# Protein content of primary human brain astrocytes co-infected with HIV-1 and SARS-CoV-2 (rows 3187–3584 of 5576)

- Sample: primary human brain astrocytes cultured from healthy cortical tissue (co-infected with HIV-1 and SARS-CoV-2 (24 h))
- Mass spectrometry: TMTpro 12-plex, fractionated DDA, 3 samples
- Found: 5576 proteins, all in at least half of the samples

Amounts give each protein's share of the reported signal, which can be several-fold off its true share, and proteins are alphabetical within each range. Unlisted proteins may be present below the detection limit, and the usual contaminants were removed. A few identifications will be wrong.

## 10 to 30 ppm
gene,accession,name
AASDHPPT,Q9NRN7,L-aminoadipate-semialdehyde dehydrogenase-phosphopantetheinyl transferase
ABCF3,Q9NUQ8,ATP-binding cassette sub-family F member 3
ABHD6,Q9BV23,Monoacylglycerol lipase ABHD6
ABI1,Q8IZP0,Abl interactor 1
ABLIM1,O14639,Actin-binding LIM protein 1
ACTR10,Q9NZ32,Actin-related protein 10
ADAMTSL1,Q8N6G6,ADAMTS-like protein 1
ADAMTSL4,Q6UY14,ADAMTS-like protein 4
ADARB1,P78563,Double-stranded RNA-specific editase 1
ADH1B,P00325,All-trans-retinol dehydrogenase [NAD(+)] ADH1B
AGL,P35573,Glycogen debranching enzyme
AGO2,Q9UKV8,Protein argonaute-2
AGTRAP,Q6RW13,Type-1 angiotensin II receptor-associated protein
AIDA,Q96BJ3,"Axin interactor, dorsalization-associated protein"
AKT1,P31749,RAC-alpha serine/threonine-protein kinase
ALDH5A1,P51649,"Succinate-semialdehyde dehydrogenase, mitochondrial"
AMIGO2,Q86SJ2,Amphoterin-induced protein 2
ANAPC1,Q9H1A4,Anaphase-promoting complex subunit 1
ANK3,Q12955,Ankyrin-3
ANTXR2,P58335,Anthrax toxin receptor 2
APBB2,Q92870,Amyloid beta precursor protein binding family B member 2
ARFIP2,P53365,Arfaptin-2
ARMT1,Q9H993,Damage-control phosphatase ARMT1
ASCC2,Q9H1I8,Activating signal cointegrator 1 complex subunit 2
ASH2L,Q9UBL3,Set1/Ash2 histone methyltransferase complex subunit ASH2
ASMTL,O95671,Probable bifunctional dTTP/UTP pyrophosphatase/methyltransferase protein
ATM,Q13315,Serine-protein kinase ATM
ATP11C,Q8NB49,Phospholipid-transporting ATPase IG
ATP6V1G1,O75348,V-type proton ATPase subunit G 1
ATPAF1,Q5TC12,ATP synthase mitochondrial F1 complex assembly factor 1
ATRN,O75882,Attractin
B3GALT6,Q96L58,"Beta-1,3-galactosyltransferase 6"
B3GLCT,Q6Y288,"Beta-1,3-glucosyltransferase"
BAG5,Q9UL15,BAG family molecular chaperone regulator 5
BCKDHB,P21953,"2-oxoisovalerate dehydrogenase subunit beta, mitochondrial"
BICD2,Q8TD16,Protein bicaudal D homolog 2
BTF3L4,Q96K17,Transcription factor BTF3 homolog 4
BTN3A3,O00478,Butyrophilin subfamily 3 member A3
BYSL,Q13895,Bystin
C11orf68,Q9H3H3,UPF0696 protein C11orf68
C8orf82,Q6P1X6,UPF0598 protein C8orf82
CA12,O43570,Carbonic anhydrase 12
CAMK2G,Q13555,Calcium/calmodulin-dependent protein kinase type II subunit gamma
CANT1,Q8WVQ1,Soluble calcium-activated nucleotidase 1
CAPN5,O15484,Calpain-5
CBR4,Q8N4T8,3-oxoacyl-[acyl-carrier-protein] reductase
CCDC22,O60826,Coiled-coil domain-containing protein 22
CCDC25,Q86WR0,Coiled-coil domain-containing protein 25
CCDC93,Q567U6,Coiled-coil domain-containing protein 93
CCNK,O75909,Cyclin-K
CD58,P19256,Lymphocyte function-associated antigen 3
CDC42BPA,Q5VT25,Serine/threonine-protein kinase MRCK alpha
CDH11,P55287,Cadherin-11
CDK6,Q00534,Cyclin-dependent kinase 6
CEP131,Q9UPN4,Centrosomal protein of 131 kDa
CEPT1,Q9Y6K0,Choline/ethanolaminephosphotransferase 1
CERS5,Q8N5B7,Ceramide synthase 5
CES2,O00748,Cocaine esterase
CFDP1,Q9UEE9,Craniofacial development protein 1
CHMP2B,Q9UQN3,Charged multivesicular body protein 2b
CLDN11,O75508,Claudin-11
CLIC2,O15247,Chloride intracellular channel protein 2
CLNS1A,P54105,Methylosome subunit pICln
CNOT10,Q9H9A5,CCR4-NOT transcription complex subunit 10
CNOT9,Q92600,CCR4-NOT transcription complex subunit 9
COA1,Q9GZY4,Cytochrome c oxidase assembly factor 1 homolog
COA7,Q96BR5,Cytochrome c oxidase assembly factor 7
COG3,Q96JB2,Conserved oligomeric Golgi complex subunit 3
COL3A1,P02461,Collagen alpha-1(III) chain
COPS7A,Q9UBW8,COP9 signalosome complex subunit 7a
COPS8,Q99627,COP9 signalosome complex subunit 8
COQ3,Q9NZJ6,"Ubiquinone biosynthesis O-methyltransferase, mitochondrial"
COQ8B,Q96D53,"Atypical kinase COQ8B, mitochondrial"
CORO7,P57737,Coronin-7
COX20,Q5RI15,"Cytochrome c oxidase assembly protein COX20, mitochondrial"
CPSF4,O95639,Cleavage and polyadenylation specificity factor subunit 4
CPT1C,Q8TCG5,Palmitoyl thioesterase CPT1C
CRIM1,Q9NZV1,Cysteine-rich motor neuron 1 protein
CTBP2,P56545,C-terminal-binding protein 2
CTSK,P43235,Cathepsin K
DCAF7,P61962,DDB1- and CUL4-associated factor 7
DDX10,Q13206,Probable ATP-dependent RNA helicase DDX10
DDX3Y,O15523,ATP-dependent RNA helicase DDX3Y
DDX41,Q9UJV9,Probable ATP-dependent RNA helicase DDX41
DDX47,Q9H0S4,Probable ATP-dependent RNA helicase DDX47
DDX52,Q9Y2R4,Probable ATP-dependent RNA helicase DDX52
DENR,O43583,Density-regulated protein
DERL1,Q9BUN8,Derlin-1
DHX37,Q8IY37,Probable ATP-dependent RNA helicase DHX37
DNAJB12,Q9NXW2,DnaJ homolog subfamily B member 12
DNAJC25,Q9H1X3,DnaJ homolog subfamily C member 25
DNPEP,Q9ULA0,Aspartyl aminopeptidase
DPP9,Q86TI2,Dipeptidyl peptidase 9
DTNA,Q9Y4J8,Dystrobrevin alpha
DYNLT1,P63172,Dynein light chain Tctex-type 1
EBP,Q15125,"3-beta-hydroxysteroid-Delta(8),Delta(7)-isomerase"
ECSIT,Q9BQ95,"Evolutionarily conserved signaling intermediate in Toll pathway, mitochondrial"
EGFLAM,Q63HQ2,Pikachurin
EHMT1,Q9H9B1,Histone-lysine N-methyltransferase EHMT1
EHMT2,Q96KQ7,Histone-lysine N-methyltransferase EHMT2
EIF4E2,O60573,Eukaryotic translation initiation factor 4E type 2
EIF6,P56537,Eukaryotic translation initiation factor 6
ELMO1,Q92556,Engulfment and cell motility protein 1
ELOVL1,Q9BW60,Very long chain fatty acid elongase 1
ENPP1,P22413,Ectonucleotide pyrophosphatase/phosphodiesterase family member 1
ENPP4,Q9Y6X5,Bis(5'-adenosyl)-triphosphatase ENPP4
ENTPD5,O75356,Nucleoside diphosphate phosphatase ENTPD5
EP300,Q09472,Histone acetyltransferase p300
EPB41,P11171,Protein 4.1
EPS8L2,Q9H6S3,Epidermal growth factor receptor kinase substrate 8-like protein 2
ERBB2,P04626,Receptor tyrosine-protein kinase erbB-2
EXOG,Q9Y2C4,"Nuclease EXOG, mitochondrial"
EXOSC5,Q9NQT4,Exosome complex component RRP46
FADS3,Q9Y5Q0,Fatty acid desaturase 3
FAH,P16930,Fumarylacetoacetase
FAM114A2,Q9NRY5,Protein FAM114A2
FAM120C,Q9NX05,Constitutive coactivator of PPAR-gamma-like protein 2
FARP2,O94887,"FERM, ARHGEF and pleckstrin domain-containing protein 2"
FBLN2,P98095,Fibulin-2
FBXO22,Q8NEZ5,F-box only protein 22
FMNL3,Q8IVF7,Formin-like protein 3
GALC,P54803,Galactocerebrosidase
GBP5,Q96PP8,Guanylate-binding protein 5
GBP7,Q8N8V2,Guanylate-binding protein 7
GCC1,Q96CN9,GRIP and coiled-coil domain-containing protein 1
GCLC,P48506,Glutamate--cysteine ligase catalytic subunit
GCSH,P23434,"Glycine cleavage system H protein, mitochondrial"
GEMIN5,Q8TEQ6,Gem-associated protein 5
GIT2,Q14161,ARF GTPase-activating protein GIT2
GLT8D1,Q68CQ7,Glycosyltransferase 8 domain-containing protein 1
GMDS,O60547,"GDP-mannose 4,6 dehydratase"
GNPDA1,P46926,Glucosamine-6-phosphate deaminase 1
GOLGA1,Q92805,Golgin subfamily A member 1
GORASP1,Q9BQQ3,Golgi reassembly-stacking protein 1
GSTM5,P46439,Glutathione S-transferase Mu 5
GSTZ1,O43708,Maleylacetoacetate isomerase
GTF3C5,Q9Y5Q8,General transcription factor 3C polypeptide 5
GTPBP6,O43824,Putative GTP-binding protein 6
GYG1,P46976,Glycogenin-1
HACL1,Q9UJ83,2-hydroxyacyl-CoA lyase 1
HDHD2,Q9H0R4,Haloacid dehalogenase-like hydrolase domain-containing protein 2
HEATR3,Q7Z4Q2,HEAT repeat-containing protein 3
HERC4,Q5GLZ8,Probable E3 ubiquitin-protein ligase HERC4
HPRT1,P00492,Hypoxanthine-guanine phosphoribosyltransferase
HSD17B11,Q8NBQ5,Estradiol 17-beta-dehydrogenase 11
HSD17B8,Q92506,(3R)-3-hydroxyacyl-CoA dehydrogenase
HTRA2,O43464,"Serine protease HTRA2, mitochondrial"
IFNGR1,P15260,Interferon gamma receptor 1
IGFBP3,P17936,Insulin-like growth factor-binding protein 3
IGFBP5,P24593,Insulin-like growth factor-binding protein 5
ILKAP,Q9H0C8,Integrin-linked kinase-associated serine/threonine phosphatase 2C
INTS5,Q6P9B9,Integrator complex subunit 5
INTS7,Q9NVH2,Integrator complex subunit 7
IRF2BP2,Q7Z5L9,Interferon regulatory factor 2-binding protein 2
ISCA1,Q9BUE6,"Iron-sulfur cluster assembly 1 homolog, mitochondrial"
ITM2B,Q9Y287,Integral membrane protein 2B
ITPR1,Q14643,"Inositol 1,4,5-trisphosphate-gated calcium channel ITPR1"
ITPRID2,P28290,Protein ITPRID2
JAGN1,Q8N5M9,Protein jagunal homolog 1
JAK1,P23458,Tyrosine-protein kinase JAK1
JAM3,Q9BX67,Junctional adhesion molecule C
JPH2,Q9BR39,Junctophilin-2
JPT2,Q9H910,Jupiter microtubule associated homolog 2
L2HGDH,Q9H9P8,"L-2-hydroxyglutarate dehydrogenase, mitochondrial"
LAMTOR4,Q0VGL1,Ragulator complex protein LAMTOR4
LIMCH1,Q9UPQ0,LIM and calponin homology domains-containing protein 1
LPCAT4,Q643R3,Lysophospholipid acyltransferase LPCAT4
LRRC40,Q9H9A6,Leucine-rich repeat-containing protein 40
LRRFIP2,Q9Y608,Leucine-rich repeat flightless-interacting protein 2
LSM14A,Q8ND56,Protein LSM14 homolog A
LTBP1,Q14766,Latent-transforming growth factor beta-binding protein 1
LTBP3,Q9NS15,Latent-transforming growth factor beta-binding protein 3
LUC7L,Q9NQ29,Putative RNA-binding protein Luc7-like 1
LUM,P51884,Lumican
MAP2K4,P45985,Dual specificity mitogen-activated protein kinase kinase 4
MAPK14,Q16539,Mitogen-activated protein kinase 14
MAPK9,P45984,Mitogen-activated protein kinase 9
MAPRE3,Q9UPY8,Microtubule-associated protein RP/EB family member 3
MAZ,P56270,Myc-associated zinc finger protein
MBD3,O95983,Methyl-CpG-binding domain protein 3
MGAT4B,Q9UQ53,"Alpha-1,3-mannosyl-glycoprotein 4-beta-N-acetylglucosaminyltransferase B"
MICALL2,Q8IY33,MICAL-like protein 2
MPP1,Q00013,55 kDa erythrocyte membrane protein
MRPL21,Q7Z2W9,Large ribosomal subunit protein bL21m
MRPL23,Q16540,Large ribosomal subunit protein uL23m
MRPL32,Q9BYC8,Large ribosomal subunit protein bL32m
MRPL34,Q9BQ48,Large ribosomal subunit protein bL34m
MRPL42,Q9Y6G3,Large ribosomal subunit protein mL42
MRPL49,Q13405,Large ribosomal subunit protein mL49
MRPL50,Q8N5N7,Large ribosomal subunit protein mL50
MRPL55,Q7Z7F7,Large ribosomal subunit protein mL55
MSRB2,Q9Y3D2,"Methionine-R-sulfoxide reductase B2, mitochondrial"
MT-CO3,P00414,Cytochrome c oxidase subunit 3
MTARC2,Q969Z3,Mitochondrial amidoxime reducing component 2
MTRF1L,Q9UGC7,"Peptide chain release factor 1-like, mitochondrial"
MYH6,P13533,Myosin-6
NACC1,Q96RE7,Nucleus accumbens-associated protein 1
NAT14,Q8WUY8,Probable N-acetyltransferase 14
NDC1,Q9BTX1,Nucleoporin NDC1
NDUFA5,Q16718,NADH dehydrogenase [ubiquinone] 1 alpha subcomplex subunit 5
NEMP1,O14524,Nuclear envelope integral membrane protein 1
NFIC,P08651,Nuclear factor 1 C-type
NGDN,Q8NEJ9,Neuroguidin
NHLRC2,Q8NBF2,NHL repeat-containing protein 2
NIPBL,Q6KC79,Nipped-B-like protein
NIT1,Q86X76,Deaminated glutathione amidase
NOTCH3,Q9UM47,Neurogenic locus notch homolog protein 3
NSD2,O96028,Histone-lysine N-methyltransferase NSD2
NSUN4,Q96CB9,5-cytosine rRNA methyltransferase NSUN4
NUB1,Q9Y5A7,NEDD8 ultimate buster 1
NUDT16L1,Q9BRJ7,Tudor-interacting repair regulator protein
NUP35,Q8NFH5,Nucleoporin NUP35
NVL,O15381,Nuclear valosin-containing protein-like
OGDHL,Q9ULD0,"2-oxoglutarate dehydrogenase-like, mitochondrial"
OSBPL3,Q9H4L5,Oxysterol-binding protein-related protein 3
P3H2,Q8IVL5,Prolyl 3-hydroxylase 2
PAIP1,Q9H074,Polyadenylate-binding protein-interacting protein 1
PAK4,O96013,Serine/threonine-protein kinase PAK 4
PANX1,Q96RD7,Pannexin-1
PAPOLA,P51003,Poly(A) polymerase alpha
PCBD1,P61457,Pterin-4-alpha-carbinolamine dehydratase
PCID2,Q5JVF3,PCI domain-containing protein 2
PDCD4,Q53EL6,Programmed cell death protein 4
PDPK1,O15530,3-phosphoinositide-dependent protein kinase 1
PDXK,O00764,Pyridoxal kinase
PEAK1,Q9H792,Inactive tyrosine-protein kinase PEAK1
PEX3,P56589,Peroxisomal biogenesis factor 3
PHF14,O94880,PHD finger protein 14
PHF3,Q92576,PHD finger protein 3
PIGG,Q5H8A4,"GPI ethanolamine phosphate transferase 2, catalytic subunit"
PIK3R4,Q99570,Phosphoinositide 3-kinase regulatory subunit 4
PIP4K2C,Q8TBX8,Phosphatidylinositol 5-phosphate 4-kinase type-2 gamma
PIP4P2,Q8N4L2,"Type 2 phosphatidylinositol 4,5-bisphosphate 4-phosphatase"
PIP5K1A,Q99755,Phosphatidylinositol 4-phosphate 5-kinase type-1 alpha
PIPOX,Q9P0Z9,Peroxisomal sarcosine oxidase
PITHD1,Q9GZP4,PITH domain-containing protein 1
PKD2,Q13563,Polycystin-2
PKN2,Q16513,Serine/threonine-protein kinase N2
PKP2,Q99959,Plakophilin-2
PLD1,Q13393,Phospholipase D1
PLEKHO1,Q53GL0,Pleckstrin homology domain-containing family O member 1
PLPBP,O94903,Pyridoxal phosphate homeostasis protein
PODXL,O00592,Podocalyxin
POLB,P06746,DNA polymerase beta
PPAT,Q06203,Amidophosphoribosyltransferase
PPOX,P50336,Protoporphyrinogen oxidase
PPP2R1B,P30154,Serine/threonine-protein phosphatase 2A 65 kDa regulatory subunit A beta isoform
PPP2R5D,Q14738,Serine/threonine-protein phosphatase 2A 56 kDa regulatory subunit delta isoform
PPP2R5E,Q16537,Serine/threonine-protein phosphatase 2A 56 kDa regulatory subunit epsilon isoform
PPT2,Q9UMR5,Lysosomal thioesterase PPT2
PQBP1,O60828,Polyglutamine-binding protein 1
PRKACG,P22612,cAMP-dependent protein kinase catalytic subunit gamma
PRPF38A,Q8NAV1,Pre-mRNA-splicing factor 38A
PRRC2A,P48634,Protein PRRC2A
PSMD9,O00233,26S proteasome non-ATPase regulatory subunit 9
PSPH,P78330,Phosphoserine phosphatase
PTGIS,Q16647,Prostacyclin synthase
PTPRE,P23469,Receptor-type tyrosine-protein phosphatase epsilon
PUS7,Q96PZ0,Pseudouridylate synthase 7 homolog
PXYLP1,Q8TE99,2-phosphoxylose phosphatase 1
QPRT,Q15274,Nicotinate-nucleotide pyrophosphorylase [carboxylating]
QRICH1,Q2TAL8,Transcriptional regulator QRICH1
RAB11B,Q15907,Ras-related protein Rab-11B
RAB29,O14966,Ras-related protein Rab-7L1
RAB3D,O95716,Ras-related protein Rab-3D
RAB6B,Q9NRW1,Ras-related protein Rab-6B
RAB9A,P51151,Ras-related protein Rab-9A
RAC2,P15153,Ras-related C3 botulinum toxin substrate 2
RANBP6,O60518,Ran-binding protein 6
RARS2,Q5T160,"Probable arginine--tRNA ligase, mitochondrial"
RBBP5,Q15291,Retinoblastoma-binding protein 5
RBM19,Q9Y4C8,Probable RNA-binding protein 19
RBM5,P52756,RNA-binding protein 5
RBPJ,Q06330,Recombining binding protein suppressor of hairless
RDH13,Q8NBN7,Retinol dehydrogenase 13
REEP3,Q6NUK4,Receptor expression-enhancing protein 3
RELA,Q04206,Transcription factor p65
RFC3,P40938,Replication factor C subunit 3
RHBDD2,Q6NTF9,Rhomboid domain-containing protein 2
RING1,Q06587,E3 ubiquitin-protein ligase RING1
RIOX1,Q9H6W3,Ribosomal oxygenase 1
RPF1,Q9H9Y2,Ribosome production factor 1
RPL36AL,Q969Q0,Ribosomal protein eL42-like
RPP30,P78346,Ribonuclease P protein subunit p30
RRP7A,Q9Y3A4,Ribosomal RNA-processing protein 7 homolog A
RUFY2,Q8WXA3,RUN and FYVE domain-containing protein 2
RUNX2,Q13950,Runt-related transcription factor 2
SAP30BP,Q9UHR5,SAP30-binding protein
SBF1,O95248,Myotubularin-related protein 5
SCAF8,Q9UPN6,SR-related and CTD-associated factor 8
SCO2,O43819,"Protein SCO2 homolog, mitochondrial"
SCYL2,Q6P3W7,SCY1-like protein 2
SELENON,Q9NZV5,Selenoprotein N
SERPINB1,P30740,Leukocyte elastase inhibitor
SETD3,Q86TU7,Actin-histidine N-methyltransferase
SFXN5,Q8TD22,Sideroflexin-5
SGTA,O43765,Small glutamine-rich tetratricopeptide repeat-containing protein alpha
SIPA1L1,O43166,Signal-induced proliferation-associated 1-like protein 1
SIRPA,P78324,Tyrosine-protein phosphatase non-receptor type substrate 1
SLC12A7,Q9Y666,Solute carrier family 12 member 7
SLC12A9,Q9BXP2,Solute carrier family 12 member 9
SLC25A32,Q9H2D1,Solute carrier family 25 member 32
SLC2A6,Q9UGQ3,"Solute carrier family 2, facilitated glucose transporter member 6"
SLC35E1,Q96K37,Solute carrier family 35 member E1
SLC38A1,Q9H2H9,Sodium-coupled neutral amino acid symporter 1
SLC38A10,Q9HBR0,Solute carrier family 38 member 10
SLC39A6,Q13433,Zinc transporter ZIP6
SMAP1,Q8IYB5,Stromal membrane-associated protein 1
SMDT1,Q9H4I9,"Essential MCU regulator, mitochondrial"
SORD,Q00796,Sorbitol dehydrogenase
SPPL2A,Q8TCT8,Signal peptide peptidase-like 2A
SRBD1,Q8N5C6,S1 RNA-binding domain-containing protein 1
SREK1,Q8WXA9,Splicing regulatory glutamine/lysine-rich protein 1
SRGAP2,O75044,SLIT-ROBO Rho GTPase-activating protein 2
SRPX2,O60687,Sushi repeat-containing protein SRPX2
STAMBP,O95630,STAM-binding protein
STARD3NL,O95772,STARD3 N-terminal-like protein
STK3,Q13188,Serine/threonine-protein kinase 3
STK38L,Q9Y2H1,Serine/threonine-protein kinase 38-like
STK39,Q9UEW8,STE20/SPS1-related proline-alanine-rich protein kinase
STRIP1,Q5VSL9,Striatin-interacting protein 1
STX1B,P61266,Syntaxin-1B
SUGP1,Q8IWZ8,SURP and G-patch domain-containing protein 1
SV2A,Q7L0J3,Synaptic vesicle glycoprotein 2A
SYPL1,Q16563,Synaptophysin-like protein 1
TACC1,O75410,Transforming acidic coiled-coil-containing protein 1
TANC1,Q9C0D5,Protein TANC1
TBC1D10A,Q9BXI6,TBC1 domain family member 10A
TBC1D13,Q9NVG8,TBC1 domain family member 13
TCEAL3,Q969E4,Transcription elongation factor A protein-like 3
TCF25,Q9BQ70,Ribosome quality control complex subunit TCF25
TERF2IP,Q9NYB0,Telomeric repeat-binding factor 2-interacting protein 1
THEM6,Q8WUY1,Protein THEM6
TIMM17B,O60830,Mitochondrial import inner membrane translocase subunit Tim17-B
TIMM29,Q9BSF4,Mitochondrial import inner membrane translocase subunit Tim29
TIMP1,P01033,Metalloproteinase inhibitor 1
TIMP3,P35625,Metalloproteinase inhibitor 3
TINAGL1,Q9GZM7,Tubulointerstitial nephritis antigen-like
TLE1,Q04724,Transducin-like enhancer protein 1
TMA16,Q96EY4,Translation machinery-associated protein 16
TMED3,Q9Y3Q3,Transmembrane emp24 domain-containing protein 3
TMEM132A,Q24JP5,Transmembrane protein 132A
TMEM237,Q96Q45,Transmembrane protein 237
TMEM263,Q8WUH6,Transmembrane protein 263
TMEM41B,Q5BJD5,Transmembrane protein 41B
TMEM70,Q9BUB7,"Transmembrane protein 70, mitochondrial"
TMEM97,Q5BJF2,Sigma intracellular receptor 2
TMTC4,Q5T4D3,Protein O-mannosyl-transferase TMTC4
TMX2,Q9Y320,Thioredoxin-related transmembrane protein 2
TNFRSF10B,O14763,Tumor necrosis factor receptor superfamily member 10B
TNS3,Q68CZ2,Tensin-3
TP53I11,O14683,Tumor protein p53-inducible protein 11
TP53RK,Q96S44,EKC/KEOPS complex subunit TP53RK
TRAPPC3,O43617,Trafficking protein particle complex subunit 3
TRIM4,Q9C037,E3 ubiquitin-protein ligase TRIM4
TRIP10,Q15642,Cdc42-interacting protein 4
TRMT112,Q9UI30,Multifunctional methyltransferase subunit TRM112-like protein
TRPV2,Q9Y5S1,Transient receptor potential cation channel subfamily V member 2
TSNAX,Q99598,Translin-associated protein X
TSPAN6,O43657,Tetraspanin-6
TSR1,Q2NL82,Pre-rRNA-processing protein TSR1 homolog
TSSC4,Q9Y5U2,U5 small nuclear ribonucleoprotein TSSC4
TTC19,Q6DKK2,"Tetratricopeptide repeat protein 19, mitochondrial"
TTC3,P53804,E3 ubiquitin-protein ligase TTC3
TXN2,Q99757,"Thioredoxin, mitochondrial"
TXNIP,Q9H3M7,Thioredoxin-interacting protein
UBA5,Q9GZZ9,Ubiquitin-like modifier-activating enzyme 5
UBE2G1,P62253,Ubiquitin-conjugating enzyme E2 G1
UBE2R2,Q712K3,Ubiquitin-conjugating enzyme E2 R2
UBE2V1,Q13404,Ubiquitin-conjugating enzyme E2 variant 1
UBE2V2,Q15819,Ubiquitin-conjugating enzyme E2 variant 2
UBQLN1,Q9UMX0,Ubiquilin-1
UBQLN2,Q9UHD9,Ubiquilin-2
UBXN7,O94888,UBX domain-containing protein 7
UFM1,P61960,Ubiquitin-fold modifier 1
UPF2,Q9HAU5,Regulator of nonsense transcripts 2
UROD,P06132,Uroporphyrinogen decarboxylase
USP11,P51784,Ubiquitin carboxyl-terminal hydrolase 11
USP4,Q13107,Ubiquitin carboxyl-terminal hydrolase 4
UTP18,Q9Y5J1,U3 small nucleolar RNA-associated protein 18 homolog
VAMP5,O95183,Vesicle-associated membrane protein 5
VEZT,Q9HBM0,Vezatin
VIPAS39,Q9H9C1,Spermatogenesis-defective protein 39 homolog
VPS16,Q9H269,Vacuolar protein sorting-associated protein 16 homolog
VPS4A,Q9UN37,Vacuolar protein sorting-associated protein 4A
VTI1A,Q96AJ9,Vesicle transport through interaction with t-SNAREs homolog 1A
VWDE,Q8N2E2,von Willebrand factor D and EGF domain-containing protein
WARS2,Q9UGM6,"Tryptophan--tRNA ligase, mitochondrial"
XPC,Q01831,DNA repair protein complementing XP-C cells
YES1,P07947,Tyrosine-protein kinase Yes
YTHDF3,Q7Z739,YTH domain-containing family protein 3
ZC3H18,Q86VM9,Zinc finger CCCH domain-containing protein 18
ZC3H7A,Q8IWR0,Zinc finger CCCH domain-containing protein 7A
ZC3HC1,Q86WB0,Zinc finger C3HC-type protein 1
ZCCHC8,Q6NZY4,Zinc finger CCHC domain-containing protein 8
ZMYM2,Q9UBW7,Zinc finger MYM-type protein 2
ZNF346,Q9UL40,Zinc finger protein 346
ZNG1B,Q8IUF1,Zinc-regulated GTPase metalloprotein activator 1B